Title: Proteome of cultured wild-type mouse lymph node fibroblastic reticular cells without irradiation [1-392 of 2750]

Fibroblastic reticular cells are the stromal cells that build the reticular scaffold of lymph nodes, secreting extracellular matrix and chemokines such as CCL19 and CCL21 that guide lymphocytes and dendritic cells. These cells were isolated by enzymatic digestion of pooled lymph nodes from young adult male wild-type mice. They were then grown in serum-containing medium until leukocytes and endothelial cells were lost, and analysed as whole-cell lysates without irradiation. Tenascin-C, an extracellular matrix glycoprotein these cells produce, is the study's focus.

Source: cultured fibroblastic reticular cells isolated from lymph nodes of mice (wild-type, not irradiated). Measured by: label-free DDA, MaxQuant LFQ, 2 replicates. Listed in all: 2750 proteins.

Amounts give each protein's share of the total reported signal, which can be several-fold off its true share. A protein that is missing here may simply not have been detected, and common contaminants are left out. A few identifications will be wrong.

gene	share (%)	seen in
Vim	6.9	2/2
Serpinh1	3.2	2/2
Fn1	2.1	2/2
Eef1a1	2.1	2/2
Pdia3	1.7	2/2
Hsp90b1	1.7	2/2
Hspa5	1.5	2/2
Pkm	1.4	2/2
Anxa2	1.4	2/2
P4hb	1.3	2/2
Atp5f1b	1.2	2/2
Atp5f1a	1.1	2/2
Gapdh	1	2/2
Hspd1	1	2/2
Lmna	1	2/2
H4c1	0.96	2/2
Myh9	0.94	2/2
Ephx1	0.85	2/2
Calr	0.82	2/2
Hspa9	0.72	2/2
Flna	0.72	2/2
Hsp90ab1	0.67	2/2
Hspa8	0.66	2/2
Eef2	0.62	2/2
Eno1	0.6	2/2
Aldoa	0.58	2/2
Plec	0.56	2/2
Anxa1	0.55	2/2
Ckap4	0.49	2/2
Anxa6	0.48	2/2
Rpn1	0.47	2/2
Mdh2	0.43	2/2
Pdia4	0.43	2/2
Cyb5r3	0.42	2/2
Vdac2	0.39	2/2
Actn1	0.38	2/2
Aldh2	0.38	2/2
Rps27a/Uba52/Ubb/…	0.38	2/2
Ganab	0.37	2/2
P4ha1	0.36	2/2
Actn4	0.36	2/2
Oat	0.35	2/2
Thy1	0.33	2/2
Glud1	0.33	2/2
Ldha	0.32	2/2
Pgk1	0.31	2/2
Vcp	0.3	2/2
Hnrnpa2b1	0.29	2/2
Rpn2	0.29	2/2
Tkt	0.29	2/2
Aco2	0.29	2/2
Hsp90aa1	0.28	2/2
Hnrnpa3	0.28	2/2
Rpl4	0.27	2/2
Cs	0.26	2/2
Oxct1	0.26	2/2
Cltc	0.25	2/2
Eef1g	0.25	2/2
Cfl1	0.25	2/2
Fbln2	0.25	2/2
Lamp2	0.24	2/2
Slc25a3	0.24	2/2
Ddost	0.24	2/2
Vcl	0.24	2/2
Ctsd	0.24	2/2
Slc25a5	0.24	2/2
Calu	0.23	2/2
Pdia6	0.23	2/2
Col1a1	0.23	2/2
Rtn4	0.23	2/2
Got2	0.23	2/2
Ncl	0.23	2/2
Vdac1	0.22	2/2
Rab7a	0.22	2/2
Shmt2	0.22	2/2
Lgals1	0.22	2/2
Canx	0.22	2/2
Pck2	0.21	2/2
Gsn	0.21	2/2
Col1a2	0.21	2/2
Aldh18a1	0.21	2/2
Rps4x	0.21	2/2
Tubb5	0.21	2/2
Hnrnpu	0.21	2/2
Rps3	0.21	2/2
Hadha	0.21	2/2
Aldh1l2	0.2	2/2
Serpinb6	0.2	2/2
Msn	0.2	2/2
Cd63	0.2	2/2
Slc25a4	0.2	2/2
Anxa5	0.2	2/2
Vat1	0.2	2/2
Wdr1	0.19	2/2
Myo1c	0.18	2/2
Tpi1	0.18	2/2
Hnrnpk	0.18	2/2
Rpl3	0.18	2/2
Tmem43	0.18	2/2
Uba1	0.18	2/2
Txndc5	0.18	2/2
Lonp1	0.17	2/2
Rpl7a	0.17	2/2
Myof	0.17	2/2
Ppib	0.17	2/2
Gaa	0.17	2/2
Rps2	0.17	2/2
Rpl6	0.16	2/2
Ppia	0.16	2/2
Rpsa	0.16	2/2
Lrp1	0.16	2/2
Man2a1	0.15	2/2
Flnb	0.15	2/2
Rplp0	0.15	2/2
Cct8	0.15	2/2
Lamp1	0.15	2/2
Iqgap1	0.15	2/2
Hnrnpl	0.15	2/2
Snd1	0.15	2/2
Ass1	0.15	2/2
Dpysl2	0.15	2/2
Plod3	0.15	2/2
Rack1	0.15	2/2
Idh2	0.14	2/2
Hnrnpa1	0.14	2/2
Maoa	0.14	2/2
Cavin1	0.14	2/2
Pc	0.14	2/2
Atp2a2	0.14	2/2
Dync1h1	0.14	2/2
Scarb2	0.14	2/2
Pls3	0.14	2/2
Pgam1	0.14	2/2
Bgn	0.13	2/2
Kpnb1	0.13	2/2
Phb2	0.13	2/2
Rrbp1	0.13	2/2
Fscn1	0.13	2/2
Gpi	0.13	2/2
Cap1	0.13	2/2
Mfge8	0.13	2/2
Tagln	0.12	2/2
Cct3	0.12	2/2
Etfa	0.12	2/2
Rpl7	0.12	2/2
Vdac3	0.12	2/2
Fkbp9	0.12	2/2
Ptbp1	0.12	2/2
Cct6a	0.12	2/2
Pabpc1	0.12	2/2
Idh1	0.12	2/2
Hnrnpm	0.12	2/2
Prdx4	0.12	2/2
Sdha	0.12	2/2
Prdx1	0.12	2/2
Atp1a1	0.12	2/2
Rpl5	0.12	2/2
Tcp1	0.12	2/2
Rps3a	0.12	2/2
Esyt1	0.11	2/2
Cct7	0.11	2/2
Gdi2	0.11	2/2
P4ha2	0.11	2/2
Cct2	0.11	2/2
Thbs1	0.11	2/2
Nedd4	0.11	2/2
Esd	0.11	2/2
Phb1	0.11	2/2
Cct4	0.11	2/2
Ywhaz	0.11	2/2
Dld	0.1	2/2
Hadhb	0.1	2/2
Ran	0.1	2/2
Cct5	0.1	2/2
Capn2	0.1	2/2
Gstp1/Gstp2	0.1	2/2
Itgb1	0.1	2/2
Plod1	0.1	2/2
Itm2b	0.1	2/2
Ptgs1	0.1	2/2
Lrrc59	0.099	2/2
Ftl1	0.098	2/2
Ugdh	0.097	2/2
Immt	0.097	2/2
Nars1	0.097	2/2
Hk1	0.096	2/2
Tufm	0.095	2/2
Cav1	0.095	2/2
Gnai2	0.095	2/2
Lmnb1	0.094	2/2
Vps35	0.093	2/2
Postn	0.093	2/2
Sparc	0.092	2/2
Stt3a	0.092	2/2
Slc3a2	0.091	2/2
Sfpq	0.091	2/2
Gba1	0.09	2/2
Actr3	0.09	2/2
Nme2	0.089	2/2
Eif4a1	0.089	2/2
Gars1	0.089	2/2
Rpl14	0.088	2/2
Anxa4	0.087	2/2
Atp6v1a	0.086	2/2
Pdgfrb	0.085	2/2
Etfb	0.085	2/2
Npm1	0.085	2/2
Rps8	0.085	2/2
Mtch2	0.084	2/2
Eprs1	0.084	2/2
Septin2	0.083	2/2
Gpnmb	0.083	2/2
Idh3a	0.082	2/2
Psat1	0.082	2/2
Rps9	0.081	2/2
Atp5po	0.08	2/2
Lman1	0.08	2/2
Dars1	0.079	2/2
Pcolce	0.079	2/2
Marcks	0.078	2/2
Rpl10/Rpl10l	0.078	2/2
Rcn3	0.077	2/2
Psmd2	0.077	2/2
Copb1	0.077	2/2
Rps16	0.077	2/2
Gns	0.077	2/2
Ogdh	0.077	2/2
Rpl8	0.077	2/2
Acly	0.077	2/2
Por	0.076	2/2
Colgalt1	0.076	2/2
Lima1	0.076	2/2
Pdha1	0.076	2/2
Uap1l1	0.076	2/2
Atl3	0.076	2/2
Pcyox1	0.075	2/2
Mmp14	0.075	2/2
Rps7	0.075	2/2
Tubb4b/Tubb4a	0.074	2/2
Lgals3bp	0.074	2/2
Ero1a	0.074	2/2
Kdelr2	0.074	2/2
Copg1	0.074	2/2
Phgdh	0.073	2/2
Rpl18a	0.073	2/2
G6pdx	0.073	2/2
Ndufs1	0.073	2/2
Lox	0.072	2/2
Rpl12	0.072	2/2
Ptgis	0.072	1/2
Hsd17b12	0.072	2/2
H6pd	0.071	2/2
Rps13	0.071	2/2
Rpl11	0.071	2/2
Copb2	0.07	2/2
Acadl	0.07	2/2
Prkcsh	0.07	2/2
Lgals3	0.07	2/2
Ergic1	0.07	2/2
Zyx	0.07	2/2
Niban1	0.07	2/2
Arpc2	0.07	2/2
Myl6	0.069	2/2
Rpl13	0.069	2/2
Col6a1	0.069	2/2
Sgpl1	0.069	2/2
Aoc3	0.068	2/2
Rps11	0.068	2/2
Rpl9	0.068	2/2
Syncrip	0.068	2/2
Basp1	0.068	2/2
Ehd2	0.067	2/2
Tagln2	0.067	2/2
Hsd17b4	0.066	2/2
Atic	0.066	2/2
Dlat	0.065	2/2
Fasn	0.065	2/2
Cat	0.065	2/2
Tln1	0.065	2/2
Pgd	0.064	2/2
Prdx6	0.064	2/2
Acsl1	0.064	2/2
Hspa4	0.064	2/2
Pcbp1	0.064	2/2
Dnpep	0.064	2/2
Ap2b1	0.063	2/2
Rab14	0.063	2/2
Tmed10	0.063	2/2
Eef1d	0.063	2/2
Rars1	0.063	2/2
Rab6a/Rab6b	0.063	2/2
Rpl10a	0.063	2/2
Hspg2	0.062	2/2
Pdcd6ip	0.062	2/2
Uqcrc1	0.062	2/2
Rcn1	0.061	2/2
Pdia5	0.061	2/2
Ipo5	0.061	2/2
Acat1	0.061	2/2
Anxa3	0.061	2/2
Sptan1	0.061	2/2
Uqcrc2	0.061	2/2
Arhgdia	0.061	2/2
Arcn1	0.06	2/2
Matr3	0.06	2/2
Rpl15	0.06	2/2
Ywhag	0.059	2/2
Mvp	0.059	2/2
Ralgapa2	0.059	1/2
Fth1	0.059	2/2
Rpl27	0.058	2/2
Fh	0.058	2/2
Atp5f1c	0.058	2/2
Tars1	0.058	2/2
Ctsb	0.057	2/2
Ap2a2	0.057	2/2
Aars1	0.057	2/2
Ikbip	0.057	2/2
Tardbp	0.057	2/2
Pfn1	0.056	2/2
Pitrm1	0.056	2/2
Atp6v0d1	0.056	2/2
Acadvl	0.056	2/2
Mtco2	0.056	2/2
Fkbp10	0.056	2/2
Hnrnpa0	0.055	2/2
Prdx3	0.055	2/2
Sacm1l	0.055	2/2
Uggt1	0.055	2/2
Col3a1	0.055	2/2
Erp44	0.054	2/2
Ywhaq	0.054	2/2
Cyb5a	0.054	2/2
Nsdhl	0.054	2/2
Eif3b	0.054	2/2
Cttn	0.053	2/2
Ddx5	0.053	2/2
Thbs2	0.053	2/2
Esyt2	0.053	2/2
Rab11b/Rab11a	0.053	2/2
Htra1	0.053	2/2
Vcam1	0.053	2/2
Rps6	0.053	2/2
Slc25a12	0.052	2/2
Trap1	0.052	2/2
Sucla2	0.052	2/2
Akr1b1	0.052	2/2
Ywhae	0.051	2/2
Cndp2	0.051	2/2
Sec31a	0.051	2/2
Hmox1	0.051	2/2
Cse1l	0.051	2/2
Asah1	0.05	2/2
Lrpprc	0.05	2/2
Copa	0.05	2/2
Rpl13a	0.05	2/2
Cand1	0.05	2/2
Tgm2	0.05	2/2
H3c2	0.05	2/2
Clic1	0.05	2/2
Dstn	0.049	2/2
Eif2s1	0.049	2/2
Acot9/Acot10	0.049	2/2
Sfxn3	0.049	2/2
Septin7	0.049	2/2
Mthfd1l	0.049	2/2
Acaa1a/Acaa1b	0.049	2/2
Acaa2	0.049	2/2
Hdlbp	0.048	2/2
Pa2g4	0.048	2/2
Slc25a1	0.048	2/2
Rps18	0.048	2/2
Psmc1	0.047	2/2
Pon3	0.047	2/2
Hspe1	0.047	2/2
Mlec	0.047	2/2
Asns	0.047	2/2
Myadm	0.047	2/2
Nop56	0.047	2/2
Tpm4	0.047	2/2
Rpl21	0.047	2/2
Suclg1	0.047	2/2
Atp6v1b2	0.046	2/2
Vars1	0.046	2/2
Me1	0.046	2/2
Psmd1	0.046	2/2
Psmd13	0.045	2/2
Eif3l	0.045	2/2
Ctnnd1	0.045	2/2
Eef1b	0.045	2/2
Aifm1	0.045	2/2
Hspa1b/Hspa1a	0.044	2/2

Near the top are vimentin, fibronectin, the collagen-specific chaperone Serpin H1 (HSP47) and a cluster of ER folding enzymes (PDIA3, P4HB, BiP, endoplasmin, calreticulin). Prolyl 4-hydroxylase subunit alpha-1 and PDIA4 rank lower but are still among the more abundant proteins. Together these point to a cell type devoted to secreting and processing matrix. The fibroblast surface marker Thy-1 is also detected at moderate abundance, alongside glycolytic enzymes and mitochondrial ATP synthase subunits typical of proliferating cultured cells.